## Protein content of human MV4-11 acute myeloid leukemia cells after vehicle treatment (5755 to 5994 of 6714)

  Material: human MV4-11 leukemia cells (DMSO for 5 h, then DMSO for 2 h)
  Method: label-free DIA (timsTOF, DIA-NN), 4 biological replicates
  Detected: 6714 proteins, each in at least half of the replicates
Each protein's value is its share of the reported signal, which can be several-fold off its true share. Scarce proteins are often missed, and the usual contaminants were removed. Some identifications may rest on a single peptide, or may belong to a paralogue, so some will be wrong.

Dyslexia-associated protein KIAA0319-like protein (KIAA0319L): 10 ppm; 72 kDa type IV collagenase (MMP2): 10 ppm; Endonuclease domain-containing 1 protein (ENDOD1): 10 ppm; Cell death regulator Aven (AVEN): 10 ppm; Zinc finger protein 557 (ZNF557): 10 ppm; Rho guanine nucleotide exchange factor 10-like protein (ARHGEF10L): 10 ppm; Homeobox-containing protein 1 (HMBOX1): 10 ppm; tRNA N(3)-cytidine methyltransferase METTL2B (METTL2B): 10 ppm.
Cyclin-dependent kinase 4 inhibitor D (CDKN2D): 10 ppm; TOM1-like protein 2 (TOM1L2): 10 ppm; MOB kinase activator 2 (MOB2): 10 ppm, seen in 2 of 4; Inactive rhomboid protein 2 (RHBDF2): 10 ppm; 2-oxoglutarate and iron-dependent oxygenase domain-containing protein 3 (OGFOD3): 10 ppm; Insulin-like growth factor-binding protein 7 (IGFBP7): 10 ppm; Sodium/hydrogen exchanger 1 (SLC9A1): 10 ppm; Ubiquitin carboxyl-terminal hydrolase 13 (USP13): 10 ppm.
Tetratricopeptide repeat protein 33 (TTC33): 10 ppm; Multivesicular body subunit 12B (MVB12B): 10 ppm; Nicotinamide/nicotinic acid mononucleotide adenylyltransferase 3 (NMNAT3): 10 ppm; Carboxymethylenebutenolidase homolog (CMBL): 10 ppm; Protein lin-54 homolog (LIN54): 10 ppm; Pyridine nucleotide-disulfide oxidoreductase domain-containing protein 1 (PYROXD1): 10 ppm; Apoptosis facilitator Bcl-2-like protein 14 (BCL2L14): 10 ppm, seen in 3 of 4; Programmed cell death protein 2 (PDCD2): 10 ppm.
Autophagy-related protein 2 homolog B (ATG2B): 10 ppm; Exonuclease 3'-5' domain-containing protein 2 (EXD2): 10 ppm; Non-histone chromosomal protein HMG-14 (HMGN1): 10 ppm; Heparanase (HPSE): 10 ppm; LIM domain-binding protein 1 (LDB1): 10 ppm; Protein-L-histidine N-pros-methyltransferase (METTL9): 10 ppm; Transmembrane channel-like protein 8 (TMC8): 10 ppm; 12S rRNA N(4)-cytidine methyltransferase METTL15 (METTL15): 10 ppm.
Sodium bicarbonate cotransporter 3 (SLC4A7): 10 ppm; Ubinuclein-1 (UBN1): 10 ppm; Coiled-coil domain-containing protein 50 (CCDC50): 10 ppm; WD repeat-containing protein WRAP73 (WRAP73): 9.9 ppm; Zinc finger CCHC-type and RNA-binding motif-containing protein 1 (ZCRB1): 9.9 ppm; Store-operated calcium entry-associated regulatory factor (SARAF): 9.9 ppm; SOSS complex subunit B1 (NABP2): 9.9 ppm; Alpha-ketoglutarate-dependent dioxygenase alkB homolog 3 (ALKBH3): 9.9 ppm.
GATOR1 complex protein NPRL3 (NPRL3): 9.9 ppm; Transcriptional adapter 3 (TADA3): 9.9 ppm, seen in 3 of 4; Catechol O-methyltransferase domain-containing protein 1 (COMTD1): 9.9 ppm; Mitochondrial import inner membrane translocase subunit Tim17-B (TIMM17B): 9.9 ppm; Thioredoxin-like protein 4A (TXNL4A): 9.9 ppm; Phosphoinositide 3-kinase regulatory subunit 5 (PIK3R5): 9.9 ppm; BTB/POZ domain-containing protein KCTD21 (KCTD21): 9.9 ppm, seen in 3 of 4; Sperm-associated antigen 5 (SPAG5): 9.9 ppm.
KICSTOR complex protein kaptin (KPTN): 9.9 ppm; BRCA2-interacting transcriptional repressor EMSY (EMSY): 9.8 ppm; Soluble calcium-activated nucleotidase 1 (CANT1): 9.8 ppm; Zinc finger protein 574 (ZNF574): 9.8 ppm; PMS1 protein homolog 1 (PMS1): 9.8 ppm; AP-4 complex subunit epsilon-1 (AP4E1): 9.8 ppm; Gamma-tubulin complex component 6 (TUBGCP6): 9.8 ppm; E3 ubiquitin-protein ligase RING2 (RNF2): 9.8 ppm.
Ashwin (C2orf49): 9.8 ppm; Phosphatidylinositol 5-phosphate 4-kinase type-2 gamma (PIP4K2C): 9.8 ppm; Probable aminopeptidase NPEPL1 (NPEPL1): 9.8 ppm; Retinoblastoma-like protein 1 (RBL1): 9.8 ppm; Peroxisomal membrane protein PMP34 (SLC25A17): 9.8 ppm; Phenazine biosynthesis-like domain-containing protein (PBLD): 9.8 ppm; Cell cycle checkpoint protein RAD17 (RAD17): 9.8 ppm; Reticulon-2 (RTN2): 9.8 ppm.
Lysine-rich nucleolar protein 1 (KNOP1): 9.8 ppm; Katanin p80 WD40 repeat-containing subunit B1 (KATNB1): 9.8 ppm; Protein phosphatase 1 regulatory subunit 27 (PPP1R27): 9.7 ppm; Zinc finger protein 318 (ZNF318): 9.7 ppm; ER lumen protein-retaining receptor 2 (KDELR2): 9.7 ppm; Sterol regulatory element-binding protein 2 (SREBF2): 9.7 ppm; Ubiquitin thioesterase OTU1 (YOD1): 9.7 ppm; Cytospin-A (SPECC1L): 9.6 ppm.
Splicing factor, arginine/serine-rich 19 (SCAF1): 9.6 ppm; Harmonin-binding protein USHBP1 (USHBP1): 9.6 ppm; CNK3/IPCEF1 fusion protein (CNK3/IPCEF1): 9.6 ppm; E3 ubiquitin-protein ligase RNF220 (RNF220): 9.6 ppm, seen in 3 of 4; Galectin-3 (LGALS3): 9.6 ppm; RNA-binding protein MEX3A (MEX3A): 9.6 ppm; Serine/threonine-protein kinase 17B (STK17B): 9.6 ppm; Protection of telomeres protein 1 (POT1): 9.6 ppm.
Purine nucleoside phosphorylase LACC1 (LACC1): 9.6 ppm; Integrator complex subunit 14 (INTS14): 9.6 ppm; Protein DENND6A (DENND6A): 9.6 ppm; Nuclear RNA export factor 3 (NXF3): 9.6 ppm; Ferritin light chain (FTL): 9.5 ppm; Ras and Rab interactor-like protein (RINL): 9.5 ppm; Peroxiredoxin-like 2C (PRXL2C): 9.5 ppm; Origin recognition complex subunit 1 (ORC1): 9.5 ppm.
Disco-interacting protein 2 homolog A (DIP2A): 9.5 ppm; Protein PRRC2B (PRRC2B): 9.5 ppm; ADP-ribosylhydrolase ARH1 (ADPRH): 9.5 ppm; CMP-N-acetylneuraminate-beta-galactosamide-alpha-2,3-sialyltransferase 1 (ST3GAL1): 9.5 ppm; Kinesin-like protein KIF14 (KIF14): 9.5 ppm; Mitotic checkpoint serine/threonine-protein kinase BUB1 (BUB1): 9.5 ppm; Protein CASC3 (CASC3): 9.5 ppm; rRNA N(6)-adenosine-methyltransferase ZCCHC4 (ZCCHC4): 9.5 ppm.
TRPM8 channel-associated factor 1 (TCAF1): 9.5 ppm; Zinc finger protein 273 (ZNF273): 9.5 ppm; Programmed cell death protein 7 (PDCD7): 9.5 ppm; Bcl-2-like protein 1 (BCL2L1): 9.5 ppm; Probable fibrosin-1 (FBRS): 9.4 ppm; UPF0489 protein C5orf22 (C5orf22): 9.4 ppm; Polyadenylate-binding protein 1-like (PABPC1L): 9.4 ppm, seen in 3 of 4; Kynurenine--oxoglutarate transaminase 1 (KYAT1): 9.4 ppm, seen in 3 of 4.
WD and tetratricopeptide repeats protein 1 (WDTC1): 9.4 ppm; GATOR2 complex protein WDR59 (WDR59): 9.4 ppm; Ras-related protein M-Ras (MRAS): 9.4 ppm; Beta-parvin (PARVB): 9.3 ppm; Glutathione peroxidase 3 (GPX3): 9.3 ppm; Alpha-1,6-mannosylglycoprotein 6-beta-N-acetylglucosaminyltransferase A (MGAT5): 9.3 ppm; Cathepsin O (CTSO): 9.3 ppm; Large neutral amino acids transporter small subunit 3 (SLC43A1): 9.3 ppm.
Tumor necrosis factor alpha-induced protein 8 (TNFAIP8): 9.3 ppm; Serine/threonine-protein kinase B-raf (BRAF): 9.3 ppm; C-type lectin domain family 10 member A (CLEC10A): 9.2 ppm; Leucine-rich repeat protein 1 (LRR1): 9.2 ppm; Segment polarity protein dishevelled homolog DVL-2 (DVL2): 9.2 ppm; Kinesin-like protein KIF16B (KIF16B): 9.2 ppm; PAN2-PAN3 deadenylation complex catalytic subunit PAN2 (PAN2): 9.2 ppm; RNA-binding protein 45 (RBM45): 9.2 ppm.
Activating transcription factor 7-interacting protein 1 (ATF7IP): 9.2 ppm; Amyloid-beta precursor protein (APP): 9.2 ppm; ETS domain-containing transcription factor ERF (ERF): 9.2 ppm; Histone acetyltransferase KAT5 (KAT5): 9.2 ppm; Rhomboid domain-containing protein 2 (RHBDD2): 9.2 ppm; rRNA-processing protein UTP23 homolog (UTP23): 9.2 ppm; E3 ubiquitin-protein ligase FANCL (FANCL): 9.2 ppm; DENN domain-containing protein 4C (DENND4C): 9.2 ppm.
DnaJ homolog subfamily B member 14 (DNAJB14): 9.1 ppm; Retinoblastoma-like protein 2 (RBL2): 9.1 ppm; Aftiphilin (AFTPH): 9.1 ppm; Cyclin-H (CCNH): 9.1 ppm; Histone-lysine N-methyltransferase 2D (KMT2D): 9.1 ppm; IQ calmodulin-binding motif-containing protein 1 (IQCB1): 9.1 ppm; Serine/threonine-protein kinase greatwall (MASTL): 9.1 ppm; Pre-mRNA-splicing factor 18 (PRPF18): 9.1 ppm.
BCL-6 corepressor (BCOR): 9.1 ppm; UPF0461 protein C5orf24 (C5orf24): 9.1 ppm; Baculoviral IAP repeat-containing protein 5 (BIRC5): 9 ppm; Protein ITPRID2 (ITPRID2): 9 ppm; Lon protease homolog 2, peroxisomal (LONP2): 9 ppm; Synaptojanin-2-binding protein (SYNJ2BP): 9 ppm; Transcription factor Dp family member 3 (TFDP3): 9 ppm; Choline/ethanolamine transporter FLVCR1 (FLVCR1): 9 ppm.
CREB-regulated transcription coactivator 2 (CRTC2): 9 ppm; Transcription factor IIIB 90 kDa subunit (BRF1): 9 ppm; Centrosome-associated protein 350 (CEP350): 8.9 ppm; Tetratricopeptide repeat protein 39C (TTC39C): 8.9 ppm; Poly(A) polymerase gamma (PAPOLG): 8.9 ppm; TBC1 domain family member 1 (TBC1D1): 8.9 ppm; Supervillin (SVIL): 8.9 ppm; Transmembrane protein 131-like (TMEM131L): 8.9 ppm.
TGF-beta receptor type-2 (TGFBR2): 8.9 ppm; F-box only protein 28 (FBXO28): 8.9 ppm; Bone morphogenetic protein 1 (BMP1): 8.9 ppm; Ubiquitin carboxyl-terminal hydrolase 28 (USP28): 8.9 ppm; BMP-2-inducible protein kinase (BMP2K): 8.9 ppm; Zinc fingers and homeoboxes protein 1 (ZHX1): 8.9 ppm; Centromere protein S (CENPS): 8.9 ppm; Platelet-activating factor acetylhydrolase 2, cytoplasmic (PAFAH2): 8.9 ppm.
Pseudouridylate synthase TRUB2, mitochondrial (TRUB2): 8.9 ppm; Protein AF-17 (MLLT6): 8.8 ppm; Inactive glycosyltransferase 25 family member 3 (CERCAM): 8.8 ppm; Protein SCAI (SCAI): 8.8 ppm; Peroxisomal membrane protein PEX13 (PEX13): 8.8 ppm; Endonuclease III-like protein 1 (NTHL1): 8.8 ppm; Sacsin (SACS): 8.8 ppm; Transcription initiation factor TFIID subunit 7 (TAF7): 8.8 ppm.
Methionyl-tRNA formyltransferase, mitochondrial (MTFMT): 8.8 ppm; Glycosylated lysosomal membrane protein (GLMP): 8.8 ppm; Ectopic P granules protein 5 homolog (EPG5): 8.8 ppm; E3 ubiquitin-protein ligase RNF25 (RNF25): 8.8 ppm; TRIO and F-actin-binding protein (TRIOBP): 8.7 ppm; Amyloid beta precursor protein binding family B member 1 (APBB1): 8.7 ppm; Protein fem-1 homolog B (FEM1B): 8.7 ppm; Protein TASOR 2 (TASOR2): 8.7 ppm.
Cytoplasmic polyadenylation element-binding protein 4 (CPEB4): 8.7 ppm; Single-strand DNA endonuclease ASTE1 (ASTE1): 8.7 ppm; Zinc finger CCCH domain-containing protein 7A (ZC3H7A): 8.7 ppm; Glucose-6-phosphate exchanger SLC37A4 (SLC37A4): 8.7 ppm; Adhesion G-protein coupled receptor G5 (ADGRG5): 8.7 ppm; Intraflagellar transport protein 140 homolog (IFT140): 8.7 ppm; Kelch repeat and BTB domain-containing protein 4 (KBTBD4): 8.7 ppm; BRCA1-A complex subunit RAP80 (UIMC1): 8.7 ppm.
tRNA (guanine(10)-N(2))-methyltransferase TRMT11 (TRMT11): 8.7 ppm; Serine/threonine-protein kinase 25 (STK25): 8.7 ppm; Reticulocalbin-3 (RCN3): 8.7 ppm; Copper homeostasis protein cutC homolog (CUTC): 8.7 ppm, seen in 2 of 4; ER membrane protein complex subunit 8 (EMC8): 8.7 ppm; Transcription factor Gibbin (AHDC1): 8.6 ppm; CD166 antigen (ALCAM): 8.6 ppm; Hypermethylated in cancer 2 protein (HIC2): 8.6 ppm.
Diphthine--ammonia ligase (DPH6): 8.6 ppm; Aryl hydrocarbon receptor nuclear translocator (ARNT): 8.6 ppm; AF4/FMR2 family member 4 (AFF4): 8.6 ppm; Proline-rich protein 12 (PRR12): 8.6 ppm; Caspase recruitment domain-containing protein 6 (CARD6): 8.6 ppm; F-box/LRR-repeat protein 15 (FBXL15): 8.6 ppm; tRNA N(3)-cytidine methyltransferase METTL2A (METTL2A): 8.6 ppm; Cell cycle checkpoint control protein RAD9A (RAD9A): 8.6 ppm.
Protein ILRUN (ILRUN): 8.6 ppm; Folliculin (FLCN): 8.6 ppm; Caspase-7 (CASP7): 8.6 ppm; Zinc finger protein 687 (ZNF687): 8.6 ppm; N-acetylglucosamine-1-phosphotransferase subunits alpha/beta (GNPTAB): 8.5 ppm; Bcl-2-like protein 10 (BCL2L10): 8.5 ppm; Ganglioside-induced differentiation-associated protein 1 (GDAP1): 8.5 ppm; Protein FAM234A (FAM234A): 8.5 ppm.
MICAL-like protein 1 (MICALL1): 8.5 ppm; Centromere protein L (CENPL): 8.5 ppm; Ubiquitin carboxyl-terminal hydrolase 38 (USP38): 8.5 ppm; Small RNA 2'-O-methyltransferase (HENMT1): 8.5 ppm; ATP-dependent DNA helicase Q5 (RECQL5): 8.5 ppm; Cystathionine gamma-lyase (CTH): 8.5 ppm; BAG family molecular chaperone regulator 5 (BAG5): 8.5 ppm; ETS-related transcription factor Elf-2 (ELF2): 8.5 ppm.
Zinc finger protein 708 (ZNF708): 8.5 ppm; Tyrosine-protein kinase ABL1 (ABL1): 8.5 ppm; FYVE and coiled-coil domain-containing protein 1 (FYCO1): 8.5 ppm; Transcriptional-regulating factor 1 (TRERF1): 8.4 ppm; GON-4-like protein (GON4L): 8.4 ppm; Catenin alpha-2 (CTNNA2): 8.4 ppm; Transcription factor E2F4 (E2F4): 8.4 ppm; Probable methyltransferase-like protein 25 (METTL25): 8.4 ppm, seen in 3 of 4.
Aprataxin (APTX): 8.4 ppm; Mannosyl-oligosaccharide 1,2-alpha-mannosidase IC (MAN1C1): 8.4 ppm; AP-5 complex subunit sigma-1 (AP5S1): 8.4 ppm; Eukaryotic translation initiation factor 2-alpha kinase 3 (EIF2AK3): 8.4 ppm; Pituitary-specific positive transcription factor 1 (POU1F1): 8.4 ppm, seen in 3 of 4; Dual specificity mitogen-activated protein kinase kinase 5 (MAP2K5): 8.4 ppm; HAUS augmin-like complex subunit 2 (HAUS2): 8.4 ppm; Paired amphipathic helix protein Sin3b (SIN3B): 8.4 ppm.
CAAX prenyl protease 2 (RCE1): 8.4 ppm; Calcium/calmodulin-dependent protein kinase kinase 1 (CAMKK1): 8.4 ppm; G-protein-signaling modulator 2 (GPSM2): 8.3 ppm; Beta-galactoside alpha-2,6-sialyltransferase 1 (ST6GAL1): 8.3 ppm; Anthrax toxin receptor 2 (ANTXR2): 8.3 ppm; Protein FAM221A (FAM221A): 8.3 ppm; Serine/threonine-protein kinase 32C (STK32C): 8.3 ppm; Zinc finger protein 430 (ZNF430): 8.3 ppm.